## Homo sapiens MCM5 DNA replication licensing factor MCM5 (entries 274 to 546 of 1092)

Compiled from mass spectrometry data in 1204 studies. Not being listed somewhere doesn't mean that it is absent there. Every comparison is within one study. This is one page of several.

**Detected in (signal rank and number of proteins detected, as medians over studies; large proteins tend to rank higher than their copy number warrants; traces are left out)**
- A-498 cells	rank 580 of 5300 (2 studies)
- NLF cells	rank 480 of 3600 (1 study)
- MD55A3 cells	rank 700 of 7700 (1 study)
- bone marrow plasma cells	rank 620 of 5900 (1 study)
- NCI-H1975 cells	rank 600 of 5500 (2 studies, 390 to 810)
- NBL-S cells	rank 500 of 3900 (1 study)
- peripheral blood leukocytes	rank 520 of 4100 (1 study)
- cancer cell lines	rank 670 of 6900 (2 studies, 300 to 1000)
- prostate cancer cells	rank 680 of 7100 (3 studies, 630 to 1200)
- bone marrow leukemic blasts	rank 380 of 2200 (1 study)
- SKOV3-IP1 cells	rank 640 of 6300 (1 study)
- iPSC-derived neuronal cells	rank 710 of 7600 (1 study)
- OV231 cells	rank 700 of 7200 (1 study)
- hCMEC/D3 cells	rank 610 of 5500 (2 studies, 570 to 650)
- glioma stem cells	rank 690 of 7000 (3 studies, 470 to 800)
- VCaP cells	rank 660 of 6300 (2 studies, 590 to 720)
- renal proximal tubular epithelial cells	rank 720 of 7500 (1 study)
- PANC-1 and stellate cell co-culture	rank 390 of 2200 (1 study)
- Ishikawa cells	rank 610 of 5400 (2 studies, 230 to 1000)
- NCI-H838 cells	rank 470 of 3100 (1 study)
- DLD-1 cells	rank 520 of 3800 (9 studies, middle half 420 to 590)
- cultured breast cell line	rank 700 of 6900 (1 study)
- neuroblastoma cells	rank 440 of 2700 (2 studies, 140 to 740)
- IMR-32 cells	rank 480 of 3200 (1 study)
- A431 cells	rank 670 of 6200 (4 studies, 420 to 1800)
- mammary xenograft tumor (Homo sapiens with Mus musculus)	rank 770 of 8100 (1 study)
- A549-ACE2 cells (Homo sapiens with Severe acute respiratory syndrome-related coronavirus)	rank 640 of 5700 (1 study)
- LUHMES cells	rank 590 of 4700 (2 studies, 520 to 650)
- MelJuSo cells	rank 610 of 5000 (2 studies, 600 to 610)
- ABC-1 cells	rank 500 of 3300 (1 study)
- AML cells	rank 660 of 6000 (3 studies, 340 to 800)
- CaOV3 cells	rank 610 of 5000 (1 study)
- WM239A cells	rank 730 of 7200 (1 study)
- Panc-1 cells	rank 650 of 5600 (8 studies, middle half 580 to 820)
- AC16 cells	rank 700 of 6500 (2 studies, 430 to 960)
- Calu-3 cells (Homo sapiens with Severe acute respiratory syndrome coronavirus 2)	rank 750 of 7400 (4 studies, 460 to 1300)
- HFFF-TERT fibroblasts (Homo sapiens with human cytomegalovirus)	rank 670 of 5800 (1 study)
- SW1710 cells	rank 440 of 2500 (1 study)
- fibroblasts (Homo sapiens with Murine respirovirus)	rank 750 of 7300 (1 study)
- OE33 cells	rank 600 of 4600 (2 studies, 170 to 1000)
- HT-1080 cells	rank 630 of 5000 (5 studies, 340 to 1200)
- N/TERT-1 keratinocytes	rank 740 of 6900 (1 study)
- RD cells	rank 780 of 7700 (2 studies, 650 to 920)
- vertebra	rank 680 of 5700 (1 study)
- BLM cells	rank 790 of 7700 (1 study)
- U-87 MG cells	rank 650 of 5200 (4 studies, 190 to 1500)
- THP-1 macrophages	rank 630 of 4900 (7 studies, 390 to 2600)
- transplanted colon organoids	rank 620 of 4700 (1 study)
- MEG-01 cells	rank 780 of 7300 (2 studies, 360 to 1200)
- NT2 cells	rank 710 of 6100 (2 studies, 570 to 850)
- iPSC-derived myoblasts	rank 690 of 5700 (1 study)
- HBEC3-KT cells	rank 620 of 4600 (1 study)
- BPH1 cells	rank 370 of 1600 (1 study)
- T47D cells	rank 600 of 4300 (8 studies, middle half 380 to 880)
- Hs 578T cells	rank 690 of 5600 (2 studies, 410 to 970)
- fibroblasts (Homo sapiens with Human betaherpesvirus 5)	rank 770 of 6900 (1 study)
- KM12C cells	rank 760 of 6800 (1 study)
- MUTZ-3 cells	rank 600 of 4200 (1 study)
- 22Rv1 cells	rank 660 of 5100 (9 studies, middle half 440 to 810)
- luminal progenitor cells	rank 710 of 5800 (1 study)
- EA.hy926 cells	rank 830 of 7900 (2 studies, 440 to 1200)
- HT-29 cells	rank 790 of 7100 (6 studies, 350 to 1100)
- IMR-90 cells	rank 810 of 7500 (1 study)
- liver sinusoidal endothelial cells	rank 780 of 6800 (1 study)
- diffuse intrinsic pontine glioma cells	rank 480 of 2600 (1 study)
- frontal lobe	rank 520 of 3000 (1 study)
- BT-20 cells	rank 740 of 6000 (2 studies, 510 to 970)
- A375 cells	rank 710 of 5500 (15 studies, middle half 530 to 850)
- SK-HEP-1 cells	rank 580 of 3600 (1 study)
- cardiac microtissue	rank 550 of 3300 (1 study)
- SNU-387 cells	rank 770 of 6300 (2 studies, 240 to 1300)
- GAMG cells	rank 810 of 7000 (2 studies, 430 to 1200)
- testis	rank 740 of 5700 (1 study)
- iPSC-derived astrocytes (Homo sapiens with JC polyomavirus)	rank 850 of 7600 (1 study)
- PL45 cells	rank 490 of 2500 (1 study)
- SW1990 cells	rank 820 of 7000 (1 study)
- ECRF24 cells	rank 570 of 3300 (1 study)
- NCI-H2030 cells	rank 740 of 5600 (2 studies, 660 to 820)
- glioblastoma cells	rank 790 of 6400 (5 studies, 200 to 1900)
- HFE cells	rank 410 of 1700 (1 study)
- T cells	rank 620 of 3900 (6 studies, 100 to 870)
- LPS141 cells	rank 810 of 6600 (1 study)
- MNT-1 cells	rank 760 of 5800 (2 studies, 160 to 1400)
- HGEK-16 gingival keratinocytes (Homo sapiens with Aggregatibacter aphrophilus with Aggregatibacter actinomycetemcomitans)	rank 590 of 3300 (1 study)
- DKFZ-BT40 cells	rank 780 of 5600 (1 study)
- Caki-2 cells	rank 590 of 3300 (1 study)
- HFF-1 cells (Homo sapiens with Human betaherpesvirus 5)	rank 740 of 5100 (1 study)
- SK-N-BE(2)-C cells	rank 710 of 4700 (1 study)
- SiHa cells (Homo sapiens with Human papillomavirus type 16)	rank 650 of 3900 (1 study)
- brain endothelial cells	rank 960 of 8500 (1 study)
- HK-2 cells	rank 710 of 4600 (2 studies, 300 to 1100)
- SU-DIPGXIII cells	rank 540 of 2600 (1 study)
- ACHN cells	rank 620 of 3400 (1 study)
- PC-3 cells	rank 820 of 5800 (10 studies, middle half 720 to 990)
- NCH82 cells	rank 550 of 2600 (1 study)
- A549 cells (Homo sapiens with Severe acute respiratory syndrome coronavirus 2)	rank 690 of 4100 (4 studies, 400 to 1000)
- VL-17A cells	rank 850 of 6100 (1 study)
- iPSC-derived neural cells	rank 990 of 8300 (1 study)
- EBC-1 cells	rank 770 of 5000 (2 studies, 320 to 1200)
- N/TERT keratinocytes	rank 750 of 4700 (1 study)
- ES-2 cells	rank 760 of 4800 (1 study)
- H1688 cells	rank 510 of 2200 (1 study)
- SK-MEL-147 cells	rank 990 of 8000 (1 study)
- enteroids	rank 880 of 6300 (1 study)
- NCI-H292 cells	rank 500 of 2000 (1 study)
- H460 cells	rank 770 of 4800 (2 studies, 750 to 790)
- RH36 cells	rank 730 of 4300 (1 study)
- MDA-MB-231 cells	rank 750 of 4500 (37 studies, middle half 530 to 1100)
- UPMM3 cells	rank 640 of 3200 (1 study)
- SF188 cells	rank 590 of 2800 (1 study)
- SCC-25 cells	rank 650 of 3300 (1 study)
- brainstem organoids	rank 620 of 3000 (1 study)
- MFM223 and MDA-MB-231 cells	rank 950 of 6900 (1 study)
- AMO-1 cells	rank 720 of 3900 (2 studies, 680 to 760)
- LNCaP cells	rank 810 of 5000 (8 studies, middle half 380 to 910)
- BE(2)-C cells	rank 840 of 5400 (2 studies, 800 to 890)
- thymus	rank 640 of 3100 (1 study)
- HGEK-16 gingival keratinocytes (Homo sapiens with Aggregatibacter actinomycetemcomitans)	rank 670 of 3300 (1 study)
- HGEK-16 gingival keratinocytes	rank 640 of 3100 (1 study)
- OE19 cells	rank 660 of 3200 (1 study)
- ACH-3P cells	rank 600 of 2600 (1 study)
- AML blasts	rank 890 of 5800 (2 studies, 500 to 1300)
- RPE1 cells	rank 650 of 3000 (5 studies, 540 to 1500)
- HaCaT cells	rank 670 of 3200 (8 studies, middle half 440 to 910)
- pericytes (Homo sapiens with Human immunodeficiency virus 1 with Severe acute respiratory syndrome coronavirus 2)	rank 960 of 6500 (1 study)
- MKN cells	rank 560 of 2200 (1 study)
- WPMY-1 cells	rank 660 of 3100 (1 study)
- Huh7 xenograft tumor (Homo sapiens with Mus musculus)	rank 800 of 4400 (1 study)
- brain microvascular endothelial cells	rank 840 of 4900 (5 studies, 600 to 900)
- NUGC cells	rank 570 of 2200 (1 study)
- H4 cells	rank 870 of 5100 (1 study)
- skull bone marrow	rank 800 of 4300 (1 study)
- pericytes	rank 980 of 6500 (1 study)
- MCF7-TR cells	rank 680 of 3100 (1 study)
- HD-MB03 cells	rank 800 of 4300 (2 studies, 500 to 1100)
- SK-N-SH cells (Homo sapiens with Japanese encephalitis virus)	rank 690 of 3200 (1 study)
- bone marrow stromal stem cells	rank 740 of 3700 (1 study)
- LN-229 cells	rank 540 of 2000 (2 studies, 350 to 730)
- Caki-1 cells	rank 650 of 2800 (2 studies, 620 to 670)
- RT-112 cells	rank 620 of 2600 (2 studies, 500 to 740)
- SCaBER cells	rank 900 of 5400 (1 study)
- SK-BR-3 cells	rank 920 of 5600 (3 studies, 480 to 3300)
- JSQ-3 cells	rank 700 of 3300 (1 study)
- WM-266-4 cells	rank 610 of 2500 (1 study)
- BEAS-2B cells	rank 620 of 2500 (3 studies, 600 to 780)
- NCI-H1650 cells	rank 720 of 3300 (1 study)
- HPNE cells	rank 870 of 4900 (1 study)
- OVCAR-3 cells	rank 1200 of 8700 (2 studies, 1100 to 1200)
- RPTEC/TERT1 cells	rank 720 of 3300 (2 studies, 580 to 870)
- lentoid bodies	rank 1200 of 8700 (1 study)
- BxPC-3 cells	rank 730 of 3300 (3 studies, 720 to 840)
- U251 cells	rank 930 of 5400 (3 studies, 480 to 1100)
- urothelial tumor cells	rank 780 of 3700 (1 study)
- MEL202 R625G-DEG cells	rank 1100 of 7900 (1 study)
- SCC61 cells	rank 740 of 3300 (1 study)
- neuroepithelial stem cells	rank 740 of 3200 (1 study)
- epidermis	rank 670 of 2600 (1 study)
- HepG2 cells	rank 1000 of 6000 (20 studies, middle half 790 to 1400)
- HPAC cells	rank 640 of 2400 (3 studies, 640 to 1200)
- double-positive cells	rank 1000 of 5800 (1 study)
- umbilical vein endothelial cells	rank 970 of 5400 (5 studies, 430 to 2100)
- pericytes (Homo sapiens with Severe acute respiratory syndrome coronavirus 2)	rank 1100 of 6500 (1 study)
- substantia nigra	rank 530 of 1600 (1 study)
- melanoma	rank 1100 of 7300 (3 studies, 500 to 2200)
- AsPC-1 cells	rank 840 of 4000 (3 studies, 470 to 1300)
- KM12SM cells	rank 1100 of 6700 (1 study)
- SiHa cells	rank 510 of 1400 (1 study)
- triple-negative breast cancer cells	rank 640 of 2300 (1 study)
- SK-N-SH cells (Homo sapiens with West Nile virus)	rank 770 of 3200 (1 study)
- bone marrow mesenchymal stem cells	rank 1000 of 5500 (2 studies, 300 to 1700)
- SK-MEL-239 cells	rank 930 of 4700 (1 study)
- tonsil	rank 960 of 5000 (1 study)
- MCF10A cells	rank 1000 of 5600 (9 studies, middle half 720 to 1200)
- C-33 A cells	rank 500 of 1400 (1 study)
- HepAD38 cells	rank 910 of 4400 (1 study)
- HGEK-16 gingival keratinocytes (Homo sapiens with Aggregatibacter aphrophilus)	rank 790 of 3300 (1 study)
- VM-Cub-1 cells	rank 680 of 2400 (1 study)
- cholangiocytes	rank 1200 of 7500 (1 study)
- bone marrow mesenchymal progenitor cells	rank 820 of 3500 (1 study)
- epithelial cells	rank 750 of 2900 (1 study)
- PC-3 and PC-3M cells	rank 720 of 2600 (1 study)
- NIH:OVCAR-3 cells	rank 990 of 4900 (1 study)
- bone marrow	rank 890 of 3800 (2 studies, 620 to 1100)
- fibroblasts	rank 1100 of 5700 (6 studies, 440 to 1500)
- A375R cells	rank 1100 of 5600 (1 study)
- RCC4 cells	rank 1200 of 6300 (1 study)
- skull	rank 950 of 4200 (2 studies, 690 to 1200)
- high-grade glioma	rank 860 of 3500 (2 studies, 160 to 1600)
- endothelial cells	rank 970 of 4300 (1 study)
- SQ20B cells	rank 840 of 3200 (1 study)
- 786-O cells	rank 640 of 1900 (2 studies, 630 to 660)
- SK-N-SH cells	rank 850 of 3300 (1 study)
- low-grade serous ovarian carcinoma cell lines	rank 1100 of 5500 (1 study)
- H1975 cells	rank 820 of 3000 (1 study)
- pancreatic duct-like organoids	rank 1100 of 5200 (2 studies)
- PSN1 cells	rank 1400 of 8900 (1 study)
- Capan-2 cells	rank 740 of 2400 (3 studies, 670 to 930)
- BeWo b30 cells	rank 950 of 4000 (1 study)
- ovarian tumor	rank 1300 of 7300 (3 studies, 860 to 2600)
- breast cell lines	rank 740 of 2300 (1 study)
- kidney cortex	rank 470 of 960 (1 study)
- aortic endothelial cells	rank 1200 of 6100 (2 studies)
- lung	rank 1400 of 8800 (3 studies, 1100 to 2500)
- H292 cells	rank 630 of 1700 (1 study)
- LN-18 cells	rank 740 of 2300 (1 study)
- HUVEC	rank 1200 of 6300 (6 studies, 990 to 1700)
- H1944 cells	rank 820 of 2700 (1 study)
- ARPE-19 cells	rank 1300 of 6600 (2 studies, 1000 to 1600)
- glioblastoma stem cells	rank 860 of 2900 (2 studies, 580 to 1100)
- OKF6/TERT1 cells	rank 1000 of 4100 (1 study)
- podocytes	rank 830 of 2700 (2 studies, 800 to 850)
- colorectal cancer organoids	rank 1300 of 6200 (3 studies, 680 to 1500)
- KURAMOCHI cells	rank 1100 of 5100 (1 study)
- urothelial cells (Homo sapiens with BK polyomavirus)	rank 1400 of 7500 (1 study)
- soleus muscle	rank 1200 of 5800 (1 study)
- cancer-associated fibroblasts	rank 1300 of 6700 (2 studies)
- esophagus	rank 1200 of 5800 (3 studies, 690 to 2100)
- kidney endothelial cells	rank 1500 of 8500 (1 study)
- iPSC-derived cardiomyocytes	rank 1100 of 4600 (8 studies, middle half 480 to 1500)
- urothelial cells	rank 1400 of 7500 (1 study)
- stem cell-derived islets	rank 1100 of 4700 (1 study)
- HCC1937 cells	rank 1100 of 4100 (1 study)
- germinal vesicle oocytes	rank 1300 of 6000 (1 study)
- jejunal enteroids	rank 1400 of 6700 (1 study)
- trophoblast stem cells	rank 1200 of 5200 (2 studies, 730 to 1700)
- SK-OV-3 cells	rank 1200 of 4800 (3 studies, 940 to 1500)
- cardiac organoids	rank 1200 of 5200 (2 studies, 910 to 1600)
- teratoma	rank 1000 of 3400 (1 study)
- astrocytes	rank 1100 of 4000 (2 studies, 280 to 1900)
- UPMD2 cells	rank 980 of 3200 (1 study)
- vertebral bone marrow	rank 480 of 760 (1 study)
- K029A cells	rank 1400 of 6600 (1 study)
- HPDE cells	rank 890 of 2500 (1 study)
- pluripotent stem cell-derived neurons	rank 1100 of 4100 (1 study)
- astrocytes (Homo sapiens with Human immunodeficiency virus 1 with Severe acute respiratory syndrome coronavirus 2)	rank 1300 of 5600 (1 study)
- trophectoderm stem cells	rank 990 of 3000 (1 study)
- lung microvascular endothelial cells	rank 1200 of 4600 (1 study)
- lung adenocarcinoma cells	rank 1500 of 7100 (2 studies, 100 to 3000)
- chronic lymphocytic leukemia cells	rank 1100 of 3800 (3 studies, 990 to 1400)
- HPAF-II cells	rank 1100 of 3800 (2 studies, 1000 to 1300)
- BT40 cells	rank 1300 of 4600 (1 study)
- SNU-475 cells	rank 590 of 1000 (1 study)
- blastocyst	rank 1400 of 5800 (1 study)
- lung endothelial cells	rank 1700 of 8500 (1 study)
- iPSC-derived microglia	rank 1500 of 6700 (2 studies, 1200 to 1900)
- brain organoids (Homo sapiens with Oropouche virus)	rank 1400 of 5200 (1 study)
- myoblasts	rank 840 of 2000 (1 study)
- oral squamous cell carcinoma	rank 1300 of 4600 (1 study)
- SUIT-2 cells	rank 900 of 2300 (2 studies, 870 to 930)
- SUIT-2.028 cells	rank 790 of 1700 (1 study)
- tumor	rank 1500 of 6200 (1 study)
- keratinocytes	rank 1200 of 4200 (5 studies, 890 to 2200)
- olfactory neuroepithelial cells	rank 1000 of 2900 (1 study)
- dental pulp stem cells	rank 1200 of 4400 (1 study)
- kidney organoids	rank 1200 of 3800 (2 studies, 710 to 1600)
- MDA-MB-415 cells	rank 1200 of 4000 (1 study)
- colon goblet cells	rank 1600 of 6800 (1 study)
- THP-1 cells (Homo sapiens with Mycobacterium marinum)	rank 1100 of 3100 (1 study)
- 3D bone model	rank 1100 of 3300 (1 study)
- mesenchymal stem cells	rank 1600 of 6900 (2 studies, 1300 to 1900)
- H226 cells	rank 1100 of 3100 (1 study)
- AGS cells	rank 1400 of 5300 (3 studies, 1000 to 1600)
- CHLA-266 cells	rank 1000 of 2700 (1 study)
- dermal fibroblasts	rank 1500 of 5800 (7 studies, 930 to 3400)
- HEK293T cells (Homo sapiens with Human immunodeficiency virus 1)	rank 600 of 880 (1 study)
- B cells	rank 1400 of 4900 (2 studies, 1100 to 1700)
- 2-cell embryo	rank 1600 of 6100 (1 study)
- proximal tubular epithelial cells	rank 1600 of 6400 (1 study)
- Huh7 cells (Homo sapiens with Dengue virus)	rank 870 of 1800 (1 study)
- NCM460 cells	rank 760 of 1300 (1 study)
- ovarian carcinoma	rank 1400 of 4400 (1 study)
- Huh-7 Lunet cells	rank 1100 of 2700 (1 study)
- colon mucosa	rank 1400 of 4600 (2 studies, 1200 to 1600)